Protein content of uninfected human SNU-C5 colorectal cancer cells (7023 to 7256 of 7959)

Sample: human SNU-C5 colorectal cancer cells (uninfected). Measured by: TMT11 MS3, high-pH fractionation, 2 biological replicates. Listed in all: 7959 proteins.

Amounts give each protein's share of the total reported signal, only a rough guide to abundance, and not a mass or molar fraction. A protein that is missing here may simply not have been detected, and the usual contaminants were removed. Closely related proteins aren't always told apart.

{"symbol": "TYW3", "description": "tRNA wybutosine-synthesizing protein 3 homolog", "abundance (ppm)": 3, "detected in": "1/2"}
{"symbol": "NCKAP1L", "description": "Nck-associated protein 1-like", "abundance (ppm)": 3, "detected in": "1/2"}
{"symbol": "ITGB6", "description": "Integrin beta-6", "abundance (ppm)": 3, "detected in": "1/2"}
{"symbol": "CD83", "description": "CD83 antigen", "abundance (ppm)": 3, "detected in": "2/2"}
{"symbol": "PRMT6", "description": "Protein arginine N-methyltransferase 6", "abundance (ppm)": 3, "detected in": "1/2"}
{"symbol": "TRAF5", "description": "TNF receptor-associated factor 5", "abundance (ppm)": 3, "detected in": "1/2"}
{"symbol": "UQCC4", "description": "Ubiquinol-cytochrome c reductase complex assembly factor 4", "abundance (ppm)": 3, "detected in": "2/2"}
{"symbol": "KLHDC3", "description": "Kelch domain-containing protein 3", "abundance (ppm)": 3, "detected in": "2/2"}
{"symbol": "MFSD14B", "description": "Hippocampus abundant transcript-like protein 1", "abundance (ppm)": 3, "detected in": "2/2"}
{"symbol": "TAF1B", "description": "TATA box-binding protein-associated factor RNA polymerase I subunit B", "abundance (ppm)": 3, "detected in": "1/2"}
{"symbol": "TGFB2", "description": "Transforming growth factor beta-2 proprotein", "abundance (ppm)": 3, "detected in": "1/2"}
{"symbol": "SLC26A2", "description": "Sulfate transporter", "abundance (ppm)": 3, "detected in": "1/2"}
{"symbol": "MTERF4", "description": "Transcription termination factor 4, mitochondrial", "abundance (ppm)": 3, "detected in": "2/2"}
{"symbol": "MYH10", "description": "Myosin-10", "abundance (ppm)": 3, "detected in": "1/2"}
{"symbol": "ABHD17C", "description": "Alpha/beta hydrolase domain-containing protein 17C", "abundance (ppm)": 2.9, "detected in": "1/2"}
{"symbol": "ZSCAN29", "description": "Zinc finger and SCAN domain-containing protein 29", "abundance (ppm)": 2.9, "detected in": "1/2"}
{"symbol": "ZNF689", "description": "Zinc finger protein 689", "abundance (ppm)": 2.9, "detected in": "1/2"}
{"symbol": "NFKBIE", "description": "NF-kappa-B inhibitor epsilon", "abundance (ppm)": 2.9, "detected in": "1/2"}
{"symbol": "RLIM", "description": "E3 ubiquitin-protein ligase RLIM", "abundance (ppm)": 2.9, "detected in": "2/2"}
{"symbol": "PRKAG2", "description": "5'-AMP-activated protein kinase subunit gamma-2", "abundance (ppm)": 2.9, "detected in": "2/2"}
{"symbol": "ABHD13", "description": "Protein ABHD13", "abundance (ppm)": 2.9, "detected in": "2/2"}
{"symbol": "TPRG1L", "description": "Tumor protein p63-regulated gene 1-like protein", "abundance (ppm)": 2.9, "detected in": "1/2"}
{"symbol": "FAM171A1", "description": "Protein FAM171A1", "abundance (ppm)": 2.9, "detected in": "1/2"}
{"symbol": "RILPL1", "description": "RILP-like protein 1", "abundance (ppm)": 2.9, "detected in": "1/2"}
{"symbol": "ARRDC1", "description": "Arrestin domain-containing protein 1", "abundance (ppm)": 2.9, "detected in": "2/2"}
{"symbol": "CDPF1", "description": "Cysteine-rich DPF motif domain-containing protein 1", "abundance (ppm)": 2.9, "detected in": "2/2"}
{"symbol": "HECTD4", "description": "Probable E3 ubiquitin-protein ligase HECTD4", "abundance (ppm)": 2.9, "detected in": "2/2"}
{"symbol": "ZBTB48", "description": "Zinc finger and BTB domain-containing protein 48", "abundance (ppm)": 2.9, "detected in": "2/2"}
{"symbol": "TTC3", "description": "E3 ubiquitin-protein ligase TTC3", "abundance (ppm)": 2.9, "detected in": "2/2"}
{"symbol": "TMED1", "description": "Transmembrane emp24 domain-containing protein 1", "abundance (ppm)": 2.9, "detected in": "2/2"}
{"symbol": "MROH1", "description": "Maestro heat-like repeat-containing protein family member 1", "abundance (ppm)": 2.9, "detected in": "2/2"}
{"symbol": "RIN3", "description": "Ras and Rab interactor 3", "abundance (ppm)": 2.9, "detected in": "1/2"}
{"symbol": "GAS8", "description": "Dynein regulatory complex subunit 4", "abundance (ppm)": 2.9, "detected in": "1/2"}
{"symbol": "TATDN3", "description": "Deoxyribonuclease TATDN3", "abundance (ppm)": 2.9, "detected in": "2/2"}
{"symbol": "E2F6", "description": "Transcription factor E2F6", "abundance (ppm)": 2.9, "detected in": "1/2"}
{"symbol": "TRMT10A", "description": "tRNA methyltransferase 10 homolog A", "abundance (ppm)": 2.9, "detected in": "2/2"}
{"symbol": "TMCO6", "description": "Transmembrane and coiled-coil domain-containing protein 6", "abundance (ppm)": 2.9, "detected in": "1/2"}
{"symbol": "MON1A", "description": "Vacuolar fusion protein MON1 homolog A", "abundance (ppm)": 2.9, "detected in": "2/2"}
{"symbol": "GATD1", "description": "Glutamine amidotransferase-like class 1 domain-containing protein 1", "abundance (ppm)": 2.9, "detected in": "1/2"}
{"symbol": "ZDHHC4", "description": "Palmitoyltransferase ZDHHC4", "abundance (ppm)": 2.9, "detected in": "2/2"}
{"symbol": "SREBF2", "description": "Sterol regulatory element-binding protein 2", "abundance (ppm)": 2.9, "detected in": "2/2"}
{"symbol": "RFWD3", "description": "E3 ubiquitin-protein ligase RFWD3", "abundance (ppm)": 2.9, "detected in": "2/2"}
{"symbol": "TLE1", "description": "Transducin-like enhancer protein 1", "abundance (ppm)": 2.9, "detected in": "2/2"}
{"symbol": "TMUB2", "description": "Transmembrane and ubiquitin-like domain-containing protein 2", "abundance (ppm)": 2.9, "detected in": "1/2"}
{"symbol": "BRF2", "description": "Transcription factor IIIB 50 kDa subunit", "abundance (ppm)": 2.8, "detected in": "2/2"}
{"symbol": "MLLT10", "description": "Protein AF-10", "abundance (ppm)": 2.8, "detected in": "2/2"}
{"symbol": "E2F7", "description": "Transcription factor E2F7", "abundance (ppm)": 2.8, "detected in": "1/2"}
{"symbol": "ITPRIPL2", "description": "Inositol 1,4,5-trisphosphate receptor-interacting protein-like 2", "abundance (ppm)": 2.8, "detected in": "1/2"}
{"symbol": "MAP1B", "description": "Microtubule-associated protein 1B", "abundance (ppm)": 2.8, "detected in": "1/2"}
{"symbol": "TMEM120B", "description": "Transmembrane protein 120B", "abundance (ppm)": 2.8, "detected in": "1/2"}
{"symbol": "PLK4", "description": "Serine/threonine-protein kinase PLK4", "abundance (ppm)": 2.8, "detected in": "2/2"}
{"symbol": "PEAK1", "description": "Inactive tyrosine-protein kinase PEAK1", "abundance (ppm)": 2.8, "detected in": "1/2"}
{"symbol": "EURL", "description": "Protein EURL homolog", "abundance (ppm)": 2.8, "detected in": "1/2"}
{"symbol": "ABITRAM", "description": "Protein Abitram", "abundance (ppm)": 2.8, "detected in": "2/2"}
{"symbol": "LAMB2", "description": "Laminin subunit beta-2", "abundance (ppm)": 2.8, "detected in": "2/2"}
{"symbol": "MTFR2", "description": "Mitochondrial fission regulator 2", "abundance (ppm)": 2.8, "detected in": "2/2"}
{"symbol": "TTN", "description": "Titin", "abundance (ppm)": 2.8, "detected in": "2/2"}
{"symbol": "SNAPC3", "description": "snRNA-activating protein complex subunit 3", "abundance (ppm)": 2.8, "detected in": "2/2"}
{"symbol": "RNF216", "description": "E3 ubiquitin-protein ligase RNF216", "abundance (ppm)": 2.8, "detected in": "1/2"}
{"symbol": "ZNF195", "description": "Zinc finger protein 195", "abundance (ppm)": 2.8, "detected in": "1/2"}
{"symbol": "NSMAF", "description": "Protein FAN", "abundance (ppm)": 2.8, "detected in": "1/2"}
{"symbol": "TM2D3", "description": "TM2 domain-containing protein 3", "abundance (ppm)": 2.8, "detected in": "1/2"}
{"symbol": "TTC8", "description": "Tetratricopeptide repeat protein 8", "abundance (ppm)": 2.8, "detected in": "2/2"}
{"symbol": "SC5D", "description": "Lathosterol oxidase", "abundance (ppm)": 2.8, "detected in": "2/2"}
{"symbol": "FSD1L", "description": "FSD1-like protein", "abundance (ppm)": 2.8, "detected in": "2/2"}
{"symbol": "GTPBP8", "description": "GTP-binding protein 8", "abundance (ppm)": 2.7, "detected in": "2/2"}
{"symbol": "CSPP1", "description": "Centrosome and spindle pole-associated protein 1", "abundance (ppm)": 2.7, "detected in": "2/2"}
{"symbol": "CEP128", "description": "Centrosomal protein of 128 kDa", "abundance (ppm)": 2.7, "detected in": "2/2"}
{"symbol": "LRP10", "description": "Low-density lipoprotein receptor-related protein 10", "abundance (ppm)": 2.7, "detected in": "2/2"}
{"symbol": "PRSS2", "description": "Trypsin-2", "abundance (ppm)": 2.7, "detected in": "2/2"}
{"symbol": "DENND1A", "description": "DENN domain-containing protein 1A", "abundance (ppm)": 2.7, "detected in": "2/2"}
{"symbol": "B3GALT5", "description": "Beta-1,3-galactosyltransferase 5", "abundance (ppm)": 2.7, "detected in": "1/2"}
{"symbol": "LAMP3", "description": "Lysosome-associated membrane glycoprotein 3", "abundance (ppm)": 2.7, "detected in": "1/2"}
{"symbol": "CAMKK1", "description": "Calcium/calmodulin-dependent protein kinase kinase 1", "abundance (ppm)": 2.7, "detected in": "2/2"}
{"symbol": "RASSF7", "description": "Ras association domain-containing protein 7", "abundance (ppm)": 2.7, "detected in": "2/2"}
{"symbol": "ZC3H12A", "description": "Endoribonuclease ZC3H12A", "abundance (ppm)": 2.7, "detected in": "2/2"}
{"symbol": "TULP3", "description": "Tubby-related protein 3", "abundance (ppm)": 2.7, "detected in": "1/2"}
{"symbol": "ARID2", "description": "AT-rich interactive domain-containing protein 2", "abundance (ppm)": 2.7, "detected in": "2/2"}
{"symbol": "RETREG1", "description": "Reticulophagy regulator 1", "abundance (ppm)": 2.7, "detected in": "2/2"}
{"symbol": "HSP90AB4P", "description": "Putative heat shock protein HSP 90-beta 4", "abundance (ppm)": 2.7, "detected in": "1/2"}
{"symbol": "SIRT7", "description": "NAD-dependent protein deacetylase sirtuin-7", "abundance (ppm)": 2.7, "detected in": "1/2"}
{"symbol": "KCNK1", "description": "Potassium channel subfamily K member 1", "abundance (ppm)": 2.7, "detected in": "1/2"}
{"symbol": "FCSK", "description": "L-fucose kinase", "abundance (ppm)": 2.7, "detected in": "1/2"}
{"symbol": "ASTE1", "description": "Single-strand DNA endonuclease ASTE1", "abundance (ppm)": 2.7, "detected in": "2/2"}
{"symbol": "AADAT", "description": "Kynurenine/alpha-aminoadipate aminotransferase, mitochondrial", "abundance (ppm)": 2.6, "detected in": "1/2"}
{"symbol": "PPM1L", "description": "Protein phosphatase 1L", "abundance (ppm)": 2.6, "detected in": "2/2"}
{"symbol": "KAT5", "description": "Histone acetyltransferase KAT5", "abundance (ppm)": 2.6, "detected in": "2/2"}
{"symbol": "PEX7", "description": "Peroxisomal targeting signal 2 receptor", "abundance (ppm)": 2.6, "detected in": "2/2"}
{"symbol": "MPLKIP", "description": "M-phase-specific PLK1-interacting protein", "abundance (ppm)": 2.6, "detected in": "2/2"}
{"symbol": "ZNF3", "description": "Zinc finger protein 3", "abundance (ppm)": 2.6, "detected in": "1/2"}
{"symbol": "SPTB", "description": "Spectrin beta chain, erythrocytic", "abundance (ppm)": 2.6, "detected in": "1/2"}
{"symbol": "FHAD1", "description": "Forkhead-associated domain-containing protein 1", "abundance (ppm)": 2.6, "detected in": "1/2"}
{"symbol": "MEX3D", "description": "RNA-binding protein MEX3D", "abundance (ppm)": 2.6, "detected in": "2/2"}
{"symbol": "LDB1", "description": "LIM domain-binding protein 1", "abundance (ppm)": 2.6, "detected in": "2/2"}
{"symbol": "RUNX3", "description": "Runt-related transcription factor 3", "abundance (ppm)": 2.6, "detected in": "1/2"}
{"symbol": "RAPGEF1", "description": "Rap guanine nucleotide exchange factor 1", "abundance (ppm)": 2.6, "detected in": "2/2"}
{"symbol": "FBXO44", "description": "F-box only protein 44", "abundance (ppm)": 2.6, "detected in": "2/2"}
{"symbol": "GALNT13", "description": "Polypeptide N-acetylgalactosaminyltransferase 13", "abundance (ppm)": 2.6, "detected in": "1/2"}
{"symbol": "ZNF397", "description": "Zinc finger protein 397", "abundance (ppm)": 2.6, "detected in": "2/2"}
{"symbol": "SEMA4D", "description": "Semaphorin-4D", "abundance (ppm)": 2.6, "detected in": "1/2"}
{"symbol": "POLL", "description": "DNA polymerase lambda", "abundance (ppm)": 2.6, "detected in": "2/2"}
{"symbol": "PIAS3", "description": "E3 SUMO-protein ligase PIAS3", "abundance (ppm)": 2.6, "detected in": "2/2"}
{"symbol": "C15orf39", "description": "Uncharacterized protein C15orf39", "abundance (ppm)": 2.6, "detected in": "2/2"}
{"symbol": "BRMS1", "description": "Breast cancer metastasis-suppressor 1", "abundance (ppm)": 2.6, "detected in": "1/2"}
{"symbol": "CENPX", "description": "Centromere protein X", "abundance (ppm)": 2.6, "detected in": "1/2"}
{"symbol": "B4GALT5", "description": "Beta-1,4-galactosyltransferase 5", "abundance (ppm)": 2.6, "detected in": "2/2"}
{"symbol": "DFFB", "description": "DNA fragmentation factor subunit beta", "abundance (ppm)": 2.6, "detected in": "1/2"}
{"symbol": "NAV3", "description": "Neuron navigator 3", "abundance (ppm)": 2.6, "detected in": "1/2"}
{"symbol": "TMEM168", "description": "Transmembrane protein 168", "abundance (ppm)": 2.6, "detected in": "2/2"}
{"symbol": "FBXL15", "description": "F-box/LRR-repeat protein 15", "abundance (ppm)": 2.6, "detected in": "2/2"}
{"symbol": "RIPK4", "description": "Receptor-interacting serine/threonine-protein kinase 4", "abundance (ppm)": 2.6, "detected in": "1/2"}
{"symbol": "PEX2", "description": "Peroxisome biogenesis factor 2", "abundance (ppm)": 2.6, "detected in": "2/2"}
{"symbol": "BCL9", "description": "B-cell CLL/lymphoma 9 protein", "abundance (ppm)": 2.6, "detected in": "1/2"}
{"symbol": "MNT", "description": "Max-binding protein MNT", "abundance (ppm)": 2.6, "detected in": "2/2"}
{"symbol": "GGCX", "description": "Vitamin K-dependent gamma-carboxylase", "abundance (ppm)": 2.6, "detected in": "2/2"}
{"symbol": "CAMKMT", "description": "Calmodulin-lysine N-methyltransferase", "abundance (ppm)": 2.6, "detected in": "2/2"}
{"symbol": "CHML", "description": "Rab proteins geranylgeranyltransferase component A 2", "abundance (ppm)": 2.6, "detected in": "2/2"}
{"symbol": "SVBP", "description": "Small vasohibin-binding protein", "abundance (ppm)": 2.5, "detected in": "1/2"}
{"symbol": "ZNF587", "description": "Zinc finger protein 587", "abundance (ppm)": 2.5, "detected in": "1/2"}
{"symbol": "COA5", "description": "Cytochrome c oxidase assembly factor 5", "abundance (ppm)": 2.5, "detected in": "1/2"}
{"symbol": "SMUG1", "description": "Single-strand selective monofunctional uracil DNA glycosylase", "abundance (ppm)": 2.5, "detected in": "2/2"}
{"symbol": "C2CD2", "description": "C2 domain-containing protein 2", "abundance (ppm)": 2.5, "detected in": "2/2"}
{"symbol": "AKIRIN2", "description": "Akirin-2", "abundance (ppm)": 2.5, "detected in": "1/2"}
{"symbol": "SLC27A1", "description": "Long-chain fatty acid transport protein 1", "abundance (ppm)": 2.5, "detected in": "1/2"}
{"symbol": "NUDT18", "description": "8-oxo-dGDP phosphatase NUDT18", "abundance (ppm)": 2.5, "detected in": "2/2"}
{"symbol": "SHFL", "description": "Shiftless antiviral inhibitor of ribosomal frameshifting protein", "abundance (ppm)": 2.5, "detected in": "1/2"}
{"symbol": "CCDC77", "description": "Coiled-coil domain-containing protein 77", "abundance (ppm)": 2.5, "detected in": "2/2"}
{"symbol": "ENO3", "description": "Beta-enolase", "abundance (ppm)": 2.5, "detected in": "2/2"}
{"symbol": "RNF5", "description": "E3 ubiquitin-protein ligase RNF5", "abundance (ppm)": 2.5, "detected in": "1/2"}
{"symbol": "ZCCHC14", "description": "Zinc finger CCHC domain-containing protein 14", "abundance (ppm)": 2.5, "detected in": "2/2"}
{"symbol": "SEC61A2", "description": "Protein transport protein Sec61 subunit alpha isoform 2", "abundance (ppm)": 2.5, "detected in": "2/2"}
{"symbol": "RNF130", "description": "E3 ubiquitin-protein ligase RNF130", "abundance (ppm)": 2.5, "detected in": "2/2"}
{"symbol": "PNPLA4", "description": "Patatin-like phospholipase domain-containing protein 4", "abundance (ppm)": 2.5, "detected in": "2/2"}
{"symbol": "NARF", "description": "Nuclear prelamin A recognition factor", "abundance (ppm)": 2.5, "detected in": "2/2"}
{"symbol": "SLC25A35", "description": "Solute carrier family 25 member 35", "abundance (ppm)": 2.5, "detected in": "2/2"}
{"symbol": "NRGN", "description": "Neurogranin", "abundance (ppm)": 2.5, "detected in": "2/2"}
{"symbol": "ENTPD7", "description": "Ectonucleoside triphosphate diphosphohydrolase 7", "abundance (ppm)": 2.5, "detected in": "1/2"}
{"symbol": "PSEN2", "description": "Presenilin-2", "abundance (ppm)": 2.5, "detected in": "2/2"}
{"symbol": "HS6ST2", "description": "Heparan-sulfate 6-O-sulfotransferase 2", "abundance (ppm)": 2.5, "detected in": "1/2"}
{"symbol": "RAD51C", "description": "DNA repair protein RAD51 homolog 3", "abundance (ppm)": 2.5, "detected in": "2/2"}
{"symbol": "ATAD2B", "description": "ATPase family AAA domain-containing protein 2B", "abundance (ppm)": 2.5, "detected in": "2/2"}
{"symbol": "PIK3C2B", "description": "Phosphatidylinositol 4-phosphate 3-kinase C2 domain-containing subunit beta", "abundance (ppm)": 2.5, "detected in": "2/2"}
{"symbol": "ZNF385A", "description": "Zinc finger protein 385A", "abundance (ppm)": 2.5, "detected in": "1/2"}
{"symbol": "KLHL8", "description": "Kelch-like protein 8", "abundance (ppm)": 2.5, "detected in": "1/2"}
{"symbol": "PER1", "description": "Period circadian protein homolog 1", "abundance (ppm)": 2.5, "detected in": "2/2"}
{"symbol": "CDK3", "description": "Cyclin-dependent kinase 3", "abundance (ppm)": 2.5, "detected in": "1/2"}
{"symbol": "PEX16", "description": "Peroxisomal membrane protein PEX16", "abundance (ppm)": 2.4, "detected in": "2/2"}
{"symbol": "UBE3B", "description": "Ubiquitin-protein ligase E3B", "abundance (ppm)": 2.4, "detected in": "1/2"}
{"symbol": "STN1", "description": "CST complex subunit STN1", "abundance (ppm)": 2.4, "detected in": "2/2"}
{"symbol": "ZNF239", "description": "Zinc finger protein 239", "abundance (ppm)": 2.4, "detected in": "2/2"}
{"symbol": "MAST2", "description": "Microtubule-associated serine/threonine-protein kinase 2", "abundance (ppm)": 2.4, "detected in": "2/2"}
{"symbol": "C4A", "description": "Complement C4-A", "abundance (ppm)": 2.4, "detected in": "1/2"}
{"symbol": "NUBPL", "description": "Iron-sulfur cluster transfer protein NUBPL", "abundance (ppm)": 2.4, "detected in": "1/2"}
{"symbol": "SLX4", "description": "Structure-specific endonuclease subunit SLX4", "abundance (ppm)": 2.4, "detected in": "2/2"}
{"symbol": "NEIL3", "description": "Endonuclease 8-like 3", "abundance (ppm)": 2.4, "detected in": "1/2"}
{"symbol": "EMP3", "description": "Epithelial membrane protein 3", "abundance (ppm)": 2.4, "detected in": "2/2"}
{"symbol": "RNF7", "description": "RING-box protein 2", "abundance (ppm)": 2.4, "detected in": "1/2"}
{"symbol": "GLRX2", "description": "Glutaredoxin-2, mitochondrial", "abundance (ppm)": 2.4, "detected in": "2/2"}
{"symbol": "CEP57", "description": "Centrosomal protein of 57 kDa", "abundance (ppm)": 2.4, "detected in": "2/2"}
{"symbol": "IFT57", "description": "Intraflagellar transport protein 57 homolog", "abundance (ppm)": 2.4, "detected in": "2/2"}
{"symbol": "NAGLU", "description": "Alpha-N-acetylglucosaminidase", "abundance (ppm)": 2.4, "detected in": "2/2"}
{"symbol": "SLC25A52", "description": "Mitochondrial nicotinamide adenine dinucleotide transporter SLC25A52", "abundance (ppm)": 2.4, "detected in": "1/2"}
{"symbol": "SMAD1", "description": "Mothers against decapentaplegic homolog 1", "abundance (ppm)": 2.4, "detected in": "2/2"}
{"symbol": "RCCD1", "description": "RCC1 domain-containing protein 1", "abundance (ppm)": 2.4, "detected in": "2/2"}
{"symbol": "KATNBL1", "description": "KATNB1-like protein 1", "abundance (ppm)": 2.4, "detected in": "1/2"}
{"symbol": "SSBP3", "description": "Single-stranded DNA-binding protein 3", "abundance (ppm)": 2.4, "detected in": "2/2"}
{"symbol": "ZDBF2", "description": "DBF4-type zinc finger-containing protein 2", "abundance (ppm)": 2.3, "detected in": "1/2"}
{"symbol": "ARV1", "description": "Protein ARV1", "abundance (ppm)": 2.3, "detected in": "2/2"}
{"symbol": "FUT11", "description": "GDP-fucose protein O-fucosyltransferase 4", "abundance (ppm)": 2.3, "detected in": "1/2"}
{"symbol": "SLC39A1", "description": "Zinc transporter ZIP1", "abundance (ppm)": 2.3, "detected in": "2/2"}
{"symbol": "AFF1", "description": "AF4/FMR2 family member 1", "abundance (ppm)": 2.3, "detected in": "2/2"}
{"symbol": "MFSD1", "description": "Lysosomal dipeptide transporter MFSD1", "abundance (ppm)": 2.3, "detected in": "2/2"}
{"symbol": "WDR24", "description": "GATOR2 complex protein WDR24", "abundance (ppm)": 2.3, "detected in": "2/2"}
{"symbol": "TROAP", "description": "Tastin", "abundance (ppm)": 2.3, "detected in": "1/2"}
{"symbol": "ZNF561", "description": "Zinc finger protein 561", "abundance (ppm)": 2.3, "detected in": "1/2"}
{"symbol": "PAOX", "description": "Peroxisomal N(1)-acetyl-spermine/spermidine oxidase", "abundance (ppm)": 2.3, "detected in": "1/2"}
{"symbol": "IPPK", "description": "Inositol-pentakisphosphate 2-kinase", "abundance (ppm)": 2.3, "detected in": "1/2"}
{"symbol": "CLSTN3", "description": "Calsyntenin-3", "abundance (ppm)": 2.3, "detected in": "2/2"}
{"symbol": "ADCY6", "description": "Adenylate cyclase type 6", "abundance (ppm)": 2.3, "detected in": "2/2"}
{"symbol": "CLCN5", "description": "H(+)/Cl(-) exchange transporter 5", "abundance (ppm)": 2.3, "detected in": "1/2"}
{"symbol": "SMIM26", "description": "Small integral membrane protein 26", "abundance (ppm)": 2.3, "detected in": "1/2"}
{"symbol": "CEP162", "description": "Centrosomal protein of 162 kDa", "abundance (ppm)": 2.3, "detected in": "2/2"}
{"symbol": "DCLRE1B", "description": "5' exonuclease Apollo", "abundance (ppm)": 2.3, "detected in": "2/2"}
{"symbol": "FZD1", "description": "Frizzled-1", "abundance (ppm)": 2.3, "detected in": "1/2"}
{"symbol": "CLN3", "description": "Battenin", "abundance (ppm)": 2.3, "detected in": "1/2"}
{"symbol": "CEP95", "description": "Centrosomal protein of 95 kDa", "abundance (ppm)": 2.3, "detected in": "1/2"}
{"symbol": "SHPRH", "description": "E3 ubiquitin-protein ligase SHPRH", "abundance (ppm)": 2.3, "detected in": "2/2"}
{"symbol": "TBC1D17", "description": "TBC1 domain family member 17", "abundance (ppm)": 2.3, "detected in": "1/2"}
{"symbol": "USP46", "description": "Ubiquitin carboxyl-terminal hydrolase 46", "abundance (ppm)": 2.3, "detected in": "2/2"}
{"symbol": "SIVA1", "description": "Apoptosis regulatory protein Siva", "abundance (ppm)": 2.3, "detected in": "2/2"}
{"symbol": "RPS6KB2", "description": "Ribosomal protein S6 kinase beta-2", "abundance (ppm)": 2.2, "detected in": "2/2"}
{"symbol": "INPP5J", "description": "Phosphatidylinositol 4,5-bisphosphate 5-phosphatase A", "abundance (ppm)": 2.2, "detected in": "1/2"}
{"symbol": "ADIPOR2", "description": "Adiponectin receptor protein 2", "abundance (ppm)": 2.2, "detected in": "1/2"}
{"symbol": "TMEM184A", "description": "Transmembrane protein 184A", "abundance (ppm)": 2.2, "detected in": "2/2"}
{"symbol": "CRTC1", "description": "CREB-regulated transcription coactivator 1", "abundance (ppm)": 2.2, "detected in": "1/2"}
{"symbol": "PSEN1", "description": "Presenilin-1", "abundance (ppm)": 2.2, "detected in": "1/2"}
{"symbol": "TNFAIP1", "description": "BTB/POZ domain-containing adapter for CUL3-mediated RhoA degradation protein 2", "abundance (ppm)": 2.2, "detected in": "2/2"}
{"symbol": "CCDC71", "description": "Coiled-coil domain-containing protein 71", "abundance (ppm)": 2.2, "detected in": "1/2"}
{"symbol": "TNFRSF21", "description": "Tumor necrosis factor receptor superfamily member 21", "abundance (ppm)": 2.2, "detected in": "2/2"}
{"symbol": "SLC2A8", "description": "Solute carrier family 2, facilitated glucose transporter member 8", "abundance (ppm)": 2.2, "detected in": "2/2"}
{"symbol": "SBF2", "description": "Myotubularin-related protein 13", "abundance (ppm)": 2.2, "detected in": "2/2"}
{"symbol": "RAB17", "description": "Ras-related protein Rab-17", "abundance (ppm)": 2.2, "detected in": "1/2"}
{"symbol": "SOX5", "description": "Transcription factor SOX-5", "abundance (ppm)": 2.2, "detected in": "1/2"}
{"symbol": "TCF4", "description": "Transcription factor 4", "abundance (ppm)": 2.2, "detected in": "1/2"}
{"symbol": "NAP1L5", "description": "Nucleosome assembly protein 1-like 5", "abundance (ppm)": 2.2, "detected in": "1/2"}
{"symbol": "CLK4", "description": "Dual specificity protein kinase CLK4", "abundance (ppm)": 2.2, "detected in": "1/2"}
{"symbol": "ME3", "description": "NADP-dependent malic enzyme, mitochondrial", "abundance (ppm)": 2.2, "detected in": "1/2"}
{"symbol": "ZNF865", "description": "Zinc finger protein 865", "abundance (ppm)": 2.2, "detected in": "2/2"}
{"symbol": "LATS2", "description": "Serine/threonine-protein kinase LATS2", "abundance (ppm)": 2.2, "detected in": "1/2"}
{"symbol": "CEP41", "description": "Centrosomal protein of 41 kDa", "abundance (ppm)": 2.2, "detected in": "1/2"}
{"symbol": "MCM9", "description": "DNA helicase MCM9", "abundance (ppm)": 2.2, "detected in": "2/2"}
{"symbol": "CHST12", "description": "Carbohydrate sulfotransferase 12", "abundance (ppm)": 2.2, "detected in": "2/2"}
{"symbol": "CRACD", "description": "Capping protein-inhibiting regulator of actin dynamics", "abundance (ppm)": 2.2, "detected in": "2/2"}
{"symbol": "RBM18", "description": "Probable RNA-binding protein 18", "abundance (ppm)": 2.2, "detected in": "2/2"}
{"symbol": "PARS2", "description": "Probable proline--tRNA ligase, mitochondrial", "abundance (ppm)": 2.2, "detected in": "2/2"}
{"symbol": "INO80D", "description": "INO80 complex subunit D", "abundance (ppm)": 2.2, "detected in": "1/2"}
{"symbol": "VPS13B", "description": "Intermembrane lipid transfer protein VPS13B", "abundance (ppm)": 2.2, "detected in": "2/2"}
{"symbol": "IGFBP4", "description": "Insulin-like growth factor-binding protein 4", "abundance (ppm)": 2.2, "detected in": "2/2"}
{"symbol": "TMEM129", "description": "E3 ubiquitin-protein ligase TM129", "abundance (ppm)": 2.2, "detected in": "2/2"}
{"symbol": "GMPR", "description": "GMP reductase 1", "abundance (ppm)": 2.2, "detected in": "1/2"}
{"symbol": "RAB6D", "description": "Ras-related protein Rab-6D", "abundance (ppm)": 2.1, "detected in": "1/2"}
{"symbol": "LZTS2", "description": "Leucine zipper putative tumor suppressor 2", "abundance (ppm)": 2.1, "detected in": "2/2"}
{"symbol": "UNC13B", "description": "Protein unc-13 homolog B", "abundance (ppm)": 2.1, "detected in": "2/2"}
{"symbol": "CRY1", "description": "Cryptochrome-1", "abundance (ppm)": 2.1, "detected in": "1/2"}
{"symbol": "ZBTB39", "description": "Zinc finger and BTB domain-containing protein 39", "abundance (ppm)": 2.1, "detected in": "1/2"}
{"symbol": "MTNAP1", "description": "Mitochondrial nucleoid-associated protein 1", "abundance (ppm)": 2.1, "detected in": "2/2"}
{"symbol": "NCR3LG1", "description": "Natural cytotoxicity triggering receptor 3 ligand 1", "abundance (ppm)": 2.1, "detected in": "2/2"}
{"symbol": "CBX6", "description": "Chromobox protein homolog 6", "abundance (ppm)": 2.1, "detected in": "1/2"}
{"symbol": "DHRS13", "description": "Dehydrogenase/reductase SDR family member 13", "abundance (ppm)": 2.1, "detected in": "1/2"}
{"symbol": "SMARCD3", "description": "SWI/SNF-related matrix-associated actin-dependent regulator of chromatin subfamily D member 3", "abundance (ppm)": 2.1, "detected in": "2/2"}
{"symbol": "WDR25", "description": "WD repeat-containing protein 25", "abundance (ppm)": 2.1, "detected in": "2/2"}
{"symbol": "FANCE", "description": "Fanconi anemia group E protein", "abundance (ppm)": 2.1, "detected in": "2/2"}
{"symbol": "RAPGEF2", "description": "Rap guanine nucleotide exchange factor 2", "abundance (ppm)": 2.1, "detected in": "2/2"}
{"symbol": "ZNF808", "description": "Zinc finger protein 808", "abundance (ppm)": 2.1, "detected in": "2/2"}